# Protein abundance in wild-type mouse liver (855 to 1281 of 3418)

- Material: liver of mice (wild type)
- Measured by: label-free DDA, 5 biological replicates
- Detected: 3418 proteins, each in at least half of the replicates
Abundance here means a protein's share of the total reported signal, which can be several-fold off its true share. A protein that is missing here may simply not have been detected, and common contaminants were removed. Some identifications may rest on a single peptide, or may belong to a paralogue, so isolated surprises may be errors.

| gene | protein name | abundance (%) |
| --- | --- | --- |
| Was | Actin nucleation-promoting factor WAS | 0.016 |
| Stom | Stomatin | 0.016 |
| Lman2 | Vesicular integral-membrane protein VIP36 | 0.016 |
| Otub1 | Ubiquitin thioesterase OTUB1 | 0.016 |
| Srsf1 | Serine/arginine-rich splicing factor 1 | 0.016 |
| Pmpcb | Mitochondrial-processing peptidase subunit beta | 0.016 |
| Hpx | Hemopexin | 0.016 |
| Fxr1 | RNA-binding protein FXR1 | 0.016 |
| Serpina1d | Alpha-1-antitrypsin 1-4 | 0.016 |
| Postn | Periostin | 0.016 |
| Aimp1 | Aminoacyl tRNA synthase complex-interacting multifunctional protein 1 | 0.016 |
| Ces1c | Carboxylesterase 1C | 0.016 |
| Stmn1 | Stathmin | 0.016 |
| Aars1 | Alanine--tRNA ligase, cytoplasmic | 0.016 |
| Slc2a2 | Solute carrier family 2, facilitated glucose transporter member 2 | 0.016 |
| Lta4h | Leukotriene A-4 hydrolase | 0.016 |
| Tm7sf2 | Delta(14)-sterol reductase TM7SF2 | 0.016 |
| Tomm70 | Mitochondrial import receptor subunit TOM70 | 0.016 |
| Ebp | 3-beta-hydroxysteroid-Delta(8),Delta(7)-isomerase | 0.016 |
| Kynu | Kynureninase | 0.016 |
| Sh3bgrl | Adapter Sh3bgrl | 0.016 |
| Ambp | Protein AMBP | 0.016 |
| Dync1h1 | Cytoplasmic dynein 1 heavy chain 1 | 0.016 |
| Pdxdc1 | Pyridoxal-dependent decarboxylase domain-containing protein 1 | 0.016 |
| Tecr | Very-long-chain enoyl-CoA reductase | 0.016 |
| Phgdh | D-3-phosphoglycerate dehydrogenase | 0.016 |
| Psat1 | Phosphoserine aminotransferase | 0.016 |
| Nedd8 | Ubiquitin-like protein NEDD8 | 0.015 |
| Mtco1 | Cytochrome c oxidase subunit 1 | 0.015 |
| Fkbp11 | Peptidyl-prolyl cis-trans isomerase FKBP11 | 0.015 |
| Psmb2 | Proteasome subunit beta type-2 | 0.015 |
| Naxe | NAD(P)H-hydrate epimerase | 0.015 |
| Calm1 | Calmodulin-1 | 0.015 |
| Gstt2 | Glutathione S-transferase theta-2 | 0.015 |
| Snrpd2 | Small nuclear ribonucleoprotein Sm D2 | 0.015 |
| Abcb11 | Bile salt export pump | 0.015 |
| Eif3a | Eukaryotic translation initiation factor 3 subunit A | 0.015 |
| Dhx9 | ATP-dependent RNA helicase A | 0.015 |
| Fkbp4 | Peptidyl-prolyl cis-trans isomerase FKBP4 | 0.015 |
| Cyp2a4 | Cytochrome P450 2A4 | 0.015 |
| Urah | 5-hydroxyisourate hydrolase | 0.015 |
| Hsd3b3 | 3 beta-hydroxysteroid dehydrogenase/Delta 5-->4-isomerase type 3 | 0.015 |
| Aox3 | Aldehyde oxidase 3 | 0.015 |
| Sec23a | Protein transport protein Sec23A | 0.015 |
| Chchd2 | Coiled-coil-helix-coiled-coil-helix domain-containing protein 2 | 0.015 |
| Ehd3 | EH domain-containing protein 3 | 0.015 |
| Coro1a | Coronin-1A | 0.015 |
| Slc25a10 | Mitochondrial dicarboxylate carrier | 0.015 |
| Col2a1 | Collagen alpha-1(II) chain | 0.015 |
| Ttpa | Alpha-tocopherol transfer protein | 0.015 |
| Dpp3 | Dipeptidyl peptidase 3 | 0.015 |
| Tagln2 | Transgelin-2 | 0.015 |
| Ddx39b | Spliceosome RNA helicase Ddx39b | 0.015 |
| Cfb | Complement factor B | 0.015 |
| Svil | Supervillin | 0.015 |
| Sfxn1 | Sideroflexin-1 | 0.015 |
| Stfa2 | Stefin-2 | 0.015 |
| Sec13 | Protein SEC13 homolog | 0.015 |
| Atp6v1b2 | V-type proton ATPase subunit B, brain isoform | 0.015 |
| Pcyt2 | Ethanolamine-phosphate cytidylyltransferase | 0.015 |
| Asns | Asparagine synthetase [glutamine-hydrolyzing] | 0.015 |
| Cyp4a10 | Cytochrome P450 4A10 | 0.015 |
| Eif3c | Eukaryotic translation initiation factor 3 subunit C | 0.015 |
| Hsd17b6 | 17-beta-hydroxysteroid dehydrogenase type 6 | 0.015 |
| Ociad1 | OCIA domain-containing protein 1 | 0.014 |
| Mlycd | Malonyl-CoA decarboxylase, mitochondrial | 0.014 |
| Eif6 | Eukaryotic translation initiation factor 6 | 0.014 |
| Clic1 | Chloride intracellular channel protein 1 | 0.014 |
| Scly | Selenocysteine lyase | 0.014 |
| Mtatp8 | ATP synthase F(0) complex subunit 8 | 0.014 |
| Hmox1 | Heme oxygenase 1 | 0.014 |
| Rdh16 | Retinol dehydrogenase 16 | 0.014 |
| Cbr4 | 3-oxoacyl-[acyl-carrier-protein] reductase | 0.014 |
| Apool | MICOS complex subunit Mic27 | 0.014 |
| Snrpd1 | Small nuclear ribonucleoprotein Sm D1 | 0.014 |
| Atl3 | Atlastin-3 | 0.014 |
| Scrn2 | Secernin-2 | 0.014 |
| Mecr | Enoyl-[acyl-carrier-protein] reductase, mitochondrial | 0.014 |
| Aadat | Kynurenine/alpha-aminoadipate aminotransferase, mitochondrial | 0.014 |
| Tpm4 | Tropomyosin alpha-4 chain | 0.014 |
| Ewsr1 | RNA-binding protein EWS | 0.014 |
| Ptrh2 | Peptidyl-tRNA hydrolase 2, mitochondrial | 0.014 |
| Macf1 | Microtubule-actin cross-linking factor 1, isoforms 1/2/3/4 | 0.014 |
| Nln | Neurolysin, mitochondrial | 0.014 |
| Cdc37 | Hsp90 co-chaperone Cdc37 | 0.014 |
| Nars1 | Asparagine--tRNA ligase, cytoplasmic | 0.014 |
| Sfxn2 | Sideroflexin-2 | 0.014 |
| Gcsh | Glycine cleavage system H protein, mitochondrial | 0.014 |
| Xylb | Xylulose kinase | 0.014 |
| Ckm | Creatine kinase M-type | 0.014 |
| Myl11 | Myosin regulatory light chain 11 | 0.014 |
| Mavs | Mitochondrial antiviral-signaling protein | 0.014 |
| Lrpprc | Leucine-rich PPR motif-containing protein, mitochondrial | 0.014 |
| Pmm2 | Phosphomannomutase 2 | 0.014 |
| Huwe1 | E3 ubiquitin-protein ligase HUWE1 | 0.014 |
| Snx2 | Sorting nexin-2 | 0.014 |
| Raver1 | Ribonucleoprotein PTB-binding 1 | 0.014 |
| Lmnb2 | Lamin-B2 | 0.014 |
| Ndufb8 | NADH dehydrogenase [ubiquinone] 1 beta subcomplex subunit 8, mitochondrial | 0.014 |
| Ruvbl1 | RuvB-like 1 | 0.014 |
| Ube2k | Ubiquitin-conjugating enzyme E2 K | 0.014 |
| Elavl1 | ELAV-like protein 1 | 0.014 |
| Pon3 | Serum paraoxonase/lactonase 3 | 0.014 |
| Coq9 | Ubiquinone biosynthesis protein COQ9, mitochondrial | 0.014 |
| Ndufa10 | NADH dehydrogenase [ubiquinone] 1 alpha subcomplex subunit 10, mitochondrial | 0.014 |
| Aox4 | Aldehyde oxidase 4 | 0.014 |
| Banf1 | Barrier-to-autointegration factor | 0.013 |
| Nherf2 | Na(+)/H(+) exchange regulatory cofactor NHE-RF2 | 0.013 |
| Slc38a2 | Sodium-coupled neutral amino acid symporter 2 | 0.013 |
| Ryr1 | Ryanodine receptor 1 | 0.013 |
| Acta1 | Actin, alpha skeletal muscle | 0.013 |
| Cic | Protein capicua homolog | 0.013 |
| Atp1b1 | Sodium/potassium-transporting ATPase subunit beta-1 | 0.013 |
| Ndufb7 | NADH dehydrogenase [ubiquinone] 1 beta subcomplex subunit 7 | 0.013 |
| Tfrc | Transferrin receptor protein 1 | 0.013 |
| Anxa1 | Annexin A1 | 0.013 |
| Plec | Plectin | 0.013 |
| Gale | UDP-glucose 4-epimerase | 0.013 |
| Khk | Ketohexokinase | 0.013 |
| Eif2b5 | Translation initiation factor eIF2B subunit epsilon | 0.013 |
| Sds | L-serine dehydratase/L-threonine deaminase | 0.013 |
| Vwa8 | von Willebrand factor A domain-containing protein 8 | 0.013 |
| Txnrd1 | Thioredoxin reductase 1, cytoplasmic | 0.013 |
| H2ac25 | Histone H2A type 3 | 0.013 |
| Nmt2 | Glycylpeptide N-tetradecanoyltransferase 2 | 0.013 |
| Pds5b | Sister chromatid cohesion protein PDS5 homolog B | 0.013 |
| Tomm22 | Mitochondrial import receptor subunit TOM22 homolog | 0.013 |
| Timm44 | Mitochondrial import inner membrane translocase subunit TIM44 | 0.013 |
| Coro1c | Coronin-1C | 0.013 |
| Pgm3 | Phosphoacetylglucosamine mutase | 0.013 |
| Apmap | Adipocyte plasma membrane-associated protein | 0.013 |
| Ranbp2 | E3 SUMO-protein ligase RanBP2 | 0.013 |
| Acad9 | Complex I assembly factor ACAD9, mitochondrial | 0.013 |
| Arf4 | ADP-ribosylation factor 4 | 0.013 |
| Ap3d1 | AP-3 complex subunit delta-1 | 0.013 |
| Cluh | Clustered mitochondria protein homolog | 0.013 |
| Kars1 | Lysine--tRNA ligase | 0.013 |
| Cotl1 | Coactosin-like protein | 0.013 |
| Tor1aip2 | Torsin-1A-interacting protein 2 | 0.013 |
| Ngp | Neutrophilic granule protein | 0.013 |
| Uggt1 | UDP-glucose:glycoprotein glucosyltransferase 1 | 0.013 |
| Rbm8a | RNA-binding protein 8A | 0.013 |
| Septin2 | Septin-2 | 0.013 |
| Pex14 | Peroxisomal membrane protein PEX14 | 0.013 |
| C4b | Complement C4-B | 0.013 |
| Lonp2 | Lon protease homolog 2, peroxisomal | 0.013 |
| Clptm1 | Putative lipid scramblase CLPTM1 | 0.013 |
| Dhx15 | ATP-dependent RNA helicase DHX15 | 0.013 |
| Eif2s1 | Eukaryotic translation initiation factor 2 subunit 1 | 0.013 |
| Ddx5 | Probable ATP-dependent RNA helicase DDX5 | 0.013 |
| Anpep | Aminopeptidase N | 0.013 |
| Rmdn3 | Regulator of microtubule dynamics protein 3 | 0.013 |
| Copz1 | Coatomer subunit zeta-1 | 0.013 |
| Bgn | Biglycan | 0.013 |
| Nono | Non-POU domain-containing octamer-binding protein | 0.013 |
| Apob | Apolipoprotein B-100 | 0.013 |
| Ckb | Creatine kinase B-type | 0.013 |
| Ube2n | Ubiquitin-conjugating enzyme E2 N | 0.012 |
| Dpysl2 | Dihydropyrimidinase-related protein 2 | 0.012 |
| Atp5mf | ATP synthase F(0) complex subunit f, mitochondrial | 0.012 |
| Glrx5 | Glutaredoxin-related protein 5, mitochondrial | 0.012 |
| Pcna | Proliferating cell nuclear antigen | 0.012 |
| Ap2m1 | AP-2 complex subunit mu | 0.012 |
| Glrx3 | Glutaredoxin-3 | 0.012 |
| Psmb7 | Proteasome subunit beta type-7 | 0.012 |
| Rars1 | Arginine--tRNA ligase, cytoplasmic | 0.012 |
| Selenbp1 | Methanethiol oxidase | 0.012 |
| Actr1b | Beta-centractin | 0.012 |
| Glyctk | Glycerate kinase | 0.012 |
| Ndufa2 | NADH dehydrogenase [ubiquinone] 1 alpha subcomplex subunit 2 | 0.012 |
| Dnaja1 | DnaJ homolog subfamily A member 1 | 0.012 |
| Mov10 | Putative helicase MOV-10 | 0.012 |
| Prxl2a | Peroxiredoxin-like 2A | 0.012 |
| Eif3e | Eukaryotic translation initiation factor 3 subunit E | 0.012 |
| Hykk | Hydroxylysine kinase | 0.012 |
| Slc7a8 | Large neutral amino acids transporter small subunit 2 | 0.012 |
| Dnaja2 | DnaJ homolog subfamily A member 2 | 0.012 |
| Mocs3 | Adenylyltransferase and sulfurtransferase MOCS3 | 0.012 |
| Agpat3 | 1-acyl-sn-glycerol-3-phosphate acyltransferase gamma | 0.012 |
| Stoml2 | Stomatin-like protein 2, mitochondrial | 0.012 |
| Rplp1 | Large ribosomal subunit protein P1 | 0.012 |
| Tcea1 | Transcription elongation factor A protein 1 | 0.012 |
| Timm50 | Mitochondrial import inner membrane translocase subunit TIM50 | 0.012 |
| Ldhb | L-lactate dehydrogenase B chain | 0.012 |
| Isoc1 | Isochorismatase domain-containing protein 1 | 0.012 |
| Ap2a2 | AP-2 complex subunit alpha-2 | 0.012 |
| Pcyox1 | Prenylcysteine oxidase 1 | 0.012 |
| Sgpl1 | Sphingosine-1-phosphate lyase 1 | 0.012 |
| Elovl2 | Very long chain fatty acid elongase 2 | 0.012 |
| Myh10 | Myosin-10 | 0.012 |
| Srprb | Signal recognition particle receptor subunit beta | 0.012 |
| Lamc1 | Laminin subunit gamma-1 | 0.012 |
| Ssr3 | Translocon-associated protein subunit gamma | 0.012 |
| Pdcd6ip | Programmed cell death 6-interacting protein | 0.012 |
| Hnrnpll | Heterogeneous nuclear ribonucleoprotein L-like | 0.012 |
| Ethe1 | Persulfide dioxygenase ETHE1, mitochondrial | 0.012 |
| Mospd2 | Motile sperm domain-containing protein 2 | 0.012 |
| Rbm3 | RNA-binding protein 3 | 0.012 |
| Iyd | Iodotyrosine deiodinase 1 | 0.012 |
| Idi1 | Isopentenyl-diphosphate Delta-isomerase 1 | 0.012 |
| Mcm2 | DNA replication licensing factor MCM2 | 0.012 |
| Ipo4 | Importin-4 | 0.012 |
| Mlec | Malectin | 0.012 |
| Gsdmd | Gasdermin-D | 0.012 |
| Lsm8 | U6 snRNA-associated Sm-like protein LSm8 | 0.012 |
| Bola1 | BolA-like protein 1 | 0.011 |
| Slc4a1 | Band 3 anion transport protein | 0.011 |
| Mcu | Calcium uniporter protein, mitochondrial | 0.011 |
| Snx3 | Sorting nexin-3 | 0.011 |
| Ndufb5 | NADH dehydrogenase [ubiquinone] 1 beta subcomplex subunit 5, mitochondrial | 0.011 |
| Bbox1 | Gamma-butyrobetaine dioxygenase | 0.011 |
| Tpmt | Thiopurine S-methyltransferase | 0.011 |
| A1cf | APOBEC1 complementation factor | 0.011 |
| Hgsnat | Heparan-alpha-glucosaminide N-acetyltransferase | 0.011 |
| Tjp1 | Tight junction protein 1 | 0.011 |
| Cyp4a14 | Cytochrome P450 4A14 | 0.011 |
| Gc | Vitamin D-binding protein | 0.011 |
| Eif3d | Eukaryotic translation initiation factor 3 subunit D | 0.011 |
| Ndufs7 | NADH dehydrogenase [ubiquinone] iron-sulfur protein 7, mitochondrial | 0.011 |
| Akr1b1 | Aldo-keto reductase family 1 member B1 | 0.011 |
| Prpf19 | Pre-mRNA-processing factor 19 | 0.011 |
| Ap1m1 | AP-1 complex subunit mu-1 | 0.011 |
| Tbl2 | Transducin beta-like protein 2 | 0.011 |
| Lars1 | Leucine--tRNA ligase, cytoplasmic | 0.011 |
| Zc3hav1 | Zinc finger CCCH-type antiviral protein 1 | 0.011 |
| Arpc5 | Actin-related protein 2/3 complex subunit 5 | 0.011 |
| Atp6v1a | V-type proton ATPase catalytic subunit A | 0.011 |
| Ndufa6 | NADH dehydrogenase [ubiquinone] 1 alpha subcomplex subunit 6 | 0.011 |
| Dnm2 | Dynamin-2 | 0.011 |
| Ckap4 | Cytoskeleton-associated protein 4 | 0.011 |
| Gmps | GMP synthase [glutamine-hydrolyzing] | 0.011 |
| Preb | Guanine nucleotide-exchange factor SEC12 | 0.011 |
| Stab2 | Stabilin-2 | 0.011 |
| Rcc1 | Regulator of chromosome condensation | 0.011 |
| Ppt1 | Palmitoyl-protein thioesterase 1 | 0.011 |
| Cmbl | Carboxymethylenebutenolidase homolog | 0.011 |
| Ddx19a | ATP-dependent RNA helicase DDX19A | 0.011 |
| Cyp2c70 | Cytochrome P450 2C70 | 0.011 |
| Faf2 | FAS-associated factor 2 | 0.011 |
| Erh | Enhancer of rudimentary homolog | 0.011 |
| Rmdn1 | Regulator of microtubule dynamics protein 1 | 0.011 |
| Aprt | Adenine phosphoribosyltransferase | 0.011 |
| Ctsa | Lysosomal protective protein | 0.011 |
| Iars1 | Isoleucine--tRNA ligase, cytoplasmic | 0.011 |
| Actbl2 | Beta-actin-like protein 2 | 0.011 |
| Bag6 | Large proline-rich protein BAG6 | 0.011 |
| Eln | Elastin | 0.011 |
| Hnrnpa0 | Heterogeneous nuclear ribonucleoprotein A0 | 0.011 |
| Ctsh | Pro-cathepsin H | 0.011 |
| Ddah1 | N(G),N(G)-dimethylarginine dimethylaminohydrolase 1 | 0.011 |
| Mccc2 | Methylcrotonoyl-CoA carboxylase beta chain, mitochondrial | 0.011 |
| Col11a2 | Collagen alpha-2(XI) chain | 0.011 |
| Cyp39a1 | 24-hydroxycholesterol 7-alpha-hydroxylase | 0.011 |
| Acp1 | Low molecular weight phosphotyrosine protein phosphatase | 0.011 |
| Slc1a4 | Neutral amino acid transporter A | 0.011 |
| Capzb | F-actin-capping protein subunit beta | 0.011 |
| Eloc | Elongin-C | 0.01 |
| Manf | Mesencephalic astrocyte-derived neurotrophic factor | 0.01 |
| Col14a1 | Collagen alpha-1(XIV) chain | 0.01 |
| Rad23b | UV excision repair protein RAD23 homolog B | 0.01 |
| Cdc42bpb | Serine/threonine-protein kinase MRCK beta | 0.01 |
| Tram1 | Translocating chain-associated membrane protein 1 | 0.01 |
| Kdelr1 | ER lumen protein-retaining receptor 1 | 0.01 |
| Dync1li1 | Cytoplasmic dynein 1 light intermediate chain 1 | 0.01 |
| Urad | 2-oxo-4-hydroxy-4-carboxy-5-ureidoimidazoline decarboxylase | 0.01 |
| Aldh16a1 | Aldehyde dehydrogenase family 16 member A1 | 0.01 |
| Mvp | Major vault protein | 0.01 |
| Nedd4 | E3 ubiquitin-protein ligase NEDD4 | 0.01 |
| Eif5b | Eukaryotic translation initiation factor 5B | 0.01 |
| Thrap3 | Thyroid hormone receptor-associated protein 3 | 0.01 |
| Cpne1 | Copine-1 | 0.01 |
| Abcb1a | ATP-dependent translocase ABCB1 | 0.01 |
| Anxa7 | Annexin A7 | 0.01 |
| Gripap1 | GRIP1-associated protein 1 | 0.01 |
| Ggcx | Vitamin K-dependent gamma-carboxylase | 0.01 |
| Rasip1 | Ras-interacting protein 1 | 0.01 |
| Snrpa | U1 small nuclear ribonucleoprotein A | 0.01 |
| Pmpca | Mitochondrial-processing peptidase subunit alpha | 0.01 |
| Ndufs6 | NADH dehydrogenase [ubiquinone] iron-sulfur protein 6, mitochondrial | 0.01 |
| Arhgap1 | Rho GTPase-activating protein 1 | 0.01 |
| Api5 | Apoptosis inhibitor 5 | 0.01 |
| Aldh5a1 | Succinate-semialdehyde dehydrogenase, mitochondrial | 0.01 |
| Vps35 | Vacuolar protein sorting-associated protein 35 | 0.01 |
| Parva | Alpha-parvin | 0.01 |
| Akap1 | A-kinase anchor protein 1, mitochondrial | 0.01 |
| Mtnd5 | NADH-ubiquinone oxidoreductase chain 5 | 0.01 |
| Itih2 | Inter-alpha-trypsin inhibitor heavy chain H2 | 0.01 |
| Nceh1 | Neutral cholesterol ester hydrolase 1 | 0.01 |
| Bola2 | BolA-like protein 2 | 0.01 |
| Psmb5 | Proteasome subunit beta type-5 | 0.0099 |
| Itgb1 | Integrin beta-1 | 0.0099 |
| Psma2 | Proteasome subunit alpha type-2 | 0.0099 |
| Fis1 | Mitochondrial fission 1 protein | 0.0099 |
| Isoc2a | Isochorismatase domain-containing protein 2A | 0.0099 |
| Sec63 | Translocation protein SEC63 homolog | 0.0098 |
| Arfgap2 | ADP-ribosylation factor GTPase-activating protein 2 | 0.0098 |
| Plin2 | Perilipin-2 | 0.0098 |
| Scarb2 | Lysosome membrane protein 2 | 0.0098 |
| Pitpnb | Phosphatidylinositol transfer protein beta isoform | 0.0098 |
| Eif1 | Eukaryotic translation initiation factor 1 | 0.0098 |
| Rab6a | Ras-related protein Rab-6A | 0.0098 |
| Oxtr | Oxytocin receptor | 0.0098 |
| Ehd1 | EH domain-containing protein 1 | 0.0098 |
| Faah | Fatty-acid amide hydrolase 1 | 0.0097 |
| Serpinf2 | Alpha-2-antiplasmin | 0.0097 |
| Cfl2 | Cofilin-2 | 0.0097 |
| Emilin1 | EMILIN-1 | 0.0097 |
| Cox6b1 | Cytochrome c oxidase subunit 6B1 | 0.0097 |
| Sacm1l | Phosphatidylinositol-3-phosphatase SAC1 | 0.0097 |
| Tom1 | Target of Myb1 membrane trafficking protein | 0.0097 |
| Nudt5 | ADP-sugar pyrophosphatase | 0.0097 |
| Atic | Bifunctional purine biosynthesis protein ATIC | 0.0096 |
| Aimp2 | Aminoacyl tRNA synthase complex-interacting multifunctional protein 2 | 0.0096 |
| Kctd12 | BTB/POZ domain-containing protein KCTD12 | 0.0095 |
| Slc26a1 | Sulfate anion transporter 1 | 0.0095 |
| Gbe1 | 1,4-alpha-glucan-branching enzyme | 0.0095 |
| Idh3g | Isocitrate dehydrogenase [NAD] subunit gamma 1, mitochondrial | 0.0095 |
| Plg | Plasminogen | 0.0095 |
| Slc25a22 | Mitochondrial glutamate carrier 1 | 0.0095 |
| Abcb5 | ATP-binding cassette sub-family B member 5 | 0.0095 |
| Septin11 | Septin-11 | 0.0095 |
| Gusb | Beta-glucuronidase | 0.0095 |
| Ptgr3 | Prostaglandin reductase-3 | 0.0094 |
| Gstm7 | Glutathione S-transferase Mu 7 | 0.0094 |
| Ctnnd1 | Catenin delta-1 | 0.0094 |
| Caprin1 | Caprin-1 | 0.0094 |
| Fads2 | Acyl-CoA 6-desaturase | 0.0094 |
| Atad3a | ATPase family AAA domain-containing protein 3A | 0.0094 |
| Ndufb3 | NADH dehydrogenase [ubiquinone] 1 beta subcomplex subunit 3 | 0.0093 |
| Eif3i | Eukaryotic translation initiation factor 3 subunit I | 0.0093 |
| Eif3g | Eukaryotic translation initiation factor 3 subunit G | 0.0093 |
| Ighg1 | Ig gamma-1 chain C region secreted form | 0.0093 |
| Pafah1b1 | Platelet-activating factor acetylhydrolase IB subunit beta | 0.0093 |
| Cyp2d9 | Cytochrome P450 2D9 | 0.0093 |
| Eif3b | Eukaryotic translation initiation factor 3 subunit B | 0.0093 |
| Elovl5 | Very long chain fatty acid elongase 5 | 0.0092 |
| Garem2 | GRB2-associated and regulator of MAPK protein 2 | 0.0092 |
| Myh1 | Myosin-1 | 0.0092 |
| Rab17 | Ras-related protein Rab-17 | 0.0092 |
| Myh7 | Myosin-7 | 0.0092 |
| Amt | Aminomethyltransferase, mitochondrial | 0.0092 |
| Stt3a | Dolichyl-diphosphooligosaccharide--protein glycosyltransferase subunit STT3A | 0.0092 |
| Htra2 | Serine protease HTRA2, mitochondrial | 0.0092 |
| Slc10a1 | Hepatic sodium/bile acid cotransporter | 0.0091 |
| Rtcb | RNA-splicing ligase RtcB homolog | 0.0091 |
| Hm13 | Signal peptide peptidase | 0.0091 |
| Ndufa5 | NADH dehydrogenase [ubiquinone] 1 alpha subcomplex subunit 5 | 0.0091 |
| Sf3a1 | Splicing factor 3A subunit 1 | 0.0091 |
| Crip2 | Cysteine-rich protein 2 | 0.0091 |
| Mtap | S-methyl-5'-thioadenosine phosphorylase | 0.0091 |
| Fyb1 | FYN-binding protein 1 | 0.0091 |
| Kmo | Kynurenine 3-monooxygenase | 0.009 |
| Lrpap1 | Alpha-2-macroglobulin receptor-associated protein | 0.009 |
| Gjb1 | Gap junction beta-1 protein | 0.009 |
| Sec14l4 | SEC14-like protein 4 | 0.009 |
| Impa1 | Inositol monophosphatase 1 | 0.0089 |
| Cad | Multifunctional protein CAD | 0.0089 |
| Atp2a1 | Sarcoplasmic/endoplasmic reticulum calcium ATPase 1 | 0.0089 |
| Rap1b | Ras-related protein Rap-1b | 0.0088 |
| Septin9 | Septin-9 | 0.0088 |
| Ugt2a3 | UDP-glucuronosyltransferase 2A3 | 0.0088 |
| Fbl | rRNA 2'-O-methyltransferase fibrillarin | 0.0088 |
| Mogs | Mannosyl-oligosaccharide glucosidase | 0.0088 |
| Mbl2 | Mannose-binding protein C | 0.0088 |
| Ddx6 | Probable ATP-dependent RNA helicase DDX6 | 0.0088 |
| Cgn | Cingulin | 0.0088 |
| Tmed2 | Transmembrane emp24 domain-containing protein 2 | 0.0087 |
| Ndufs8 | NADH dehydrogenase [ubiquinone] iron-sulfur protein 8, mitochondrial | 0.0087 |
| Ugt3a2 | UDP-glucuronosyltransferase 3A2 | 0.0087 |
| Fggy | FGGY carbohydrate kinase domain-containing protein | 0.0087 |
| Tardbp | TAR DNA-binding protein 43 | 0.0087 |
| Hnrnph2 | Heterogeneous nuclear ribonucleoprotein H2 | 0.0086 |
| Ak4 | Adenylate kinase 4, mitochondrial | 0.0086 |
| Arpc3 | Actin-related protein 2/3 complex subunit 3 | 0.0086 |
| Dhcr24 | Delta(24)-sterol reductase | 0.0086 |
| Eif2s3x | Eukaryotic translation initiation factor 2 subunit 3, X-linked | 0.0086 |
| Pcyt1a | Choline-phosphate cytidylyltransferase A | 0.0086 |
| Ap2b1 | AP-2 complex subunit beta | 0.0085 |
| Acp6 | Lysophosphatidic acid phosphatase type 6 | 0.0085 |
| Clpp | ATP-dependent Clp protease proteolytic subunit, mitochondrial | 0.0085 |
| Ndufa12 | NADH dehydrogenase [ubiquinone] 1 alpha subcomplex subunit 12 | 0.0085 |
| Vps13c | Intermembrane lipid transfer protein VPS13C | 0.0085 |
| Camp | Cathelicidin antimicrobial peptide | 0.0085 |
| Tpp2 | Tripeptidyl-peptidase 2 | 0.0084 |
| Acaca | Acetyl-CoA carboxylase 1 | 0.0084 |
| Ppox | Protoporphyrinogen oxidase | 0.0084 |
| Khdrbs1 | KH domain-containing, RNA-binding, signal transduction-associated protein 1 | 0.0083 |
| Oat | Ornithine aminotransferase, mitochondrial | 0.0083 |
| Hp1bp3 | Heterochromatin protein 1-binding protein 3 | 0.0083 |
| Clcc1 | Chloride channel CLIC-like protein 1 | 0.0083 |
| Lbr | Delta(14)-sterol reductase LBR | 0.0083 |
| Abhd3 | Phospholipase ABHD3 | 0.0083 |
| Igkc | Immunoglobulin kappa constant | 0.0083 |
| Apex1 | DNA repair nuclease/redox regulator APEX1 | 0.0083 |
| Cyp3a13 | Cytochrome P450 3A13 | 0.0083 |
| Oxsm | 3-oxoacyl-[acyl-carrier-protein] synthase, mitochondrial | 0.0082 |
| Nap1l4 | Nucleosome assembly protein 1-like 4 | 0.0082 |
| Psmd13 | 26S proteasome non-ATPase regulatory subunit 13 | 0.0082 |
| Srm | Spermidine synthase | 0.0082 |
| Sec11a | Signal peptidase complex catalytic subunit SEC11A | 0.0081 |
| Igf2bp3 | Insulin-like growth factor 2 mRNA-binding protein 3 | 0.0081 |
| Arf3 | ADP-ribosylation factor 3 | 0.0081 |
| Coq8a | Atypical kinase COQ8A, mitochondrial | 0.0081 |
| Rbp2 | Retinol-binding protein 2 | 0.0081 |
| P01864 | Ig gamma-2A chain C region secreted form | 0.0081 |
| Gfus | GDP-L-fucose synthase | 0.0081 |
| Eif3j1 | Eukaryotic translation initiation factor 3 subunit J-A | 0.008 |
| Bcl2l13 | Bcl-2-like protein 13 | 0.008 |
| Nup188 | Nucleoporin NUP188 | 0.008 |
| Shpk | Sedoheptulokinase | 0.0079 |
| Ppid | Peptidyl-prolyl cis-trans isomerase D | 0.0079 |
| Uso1 | General vesicular transport factor p115 | 0.0079 |
| Steap4 | Metalloreductase STEAP4 | 0.0079 |
| Cops4 | COP9 signalosome complex subunit 4 | 0.0079 |
| Cdv3 | Protein CDV3 | 0.0079 |
| Lss | Lanosterol synthase | 0.0079 |
| Dpp4 | Dipeptidyl peptidase 4 | 0.0078 |
| Qars1 | Glutamine--tRNA ligase | 0.0078 |
| Rab11a | Ras-related protein Rab-11A | 0.0078 |
| Myo1c | Unconventional myosin-Ic | 0.0078 |
| Snrnp200 | U5 small nuclear ribonucleoprotein 200 kDa helicase | 0.0078 |
| Sult2a1 | Sulfotransferase 2A1 | 0.0078 |
| Nme1 | Nucleoside diphosphate kinase A | 0.0078 |
| Picalm | Phosphatidylinositol-binding clathrin assembly protein | 0.0078 |
| Top2a | DNA topoisomerase 2-alpha | 0.0078 |
| Hars1 | Histidine--tRNA ligase, cytoplasmic | 0.0078 |
| Itpa | Inosine triphosphate pyrophosphatase | 0.0078 |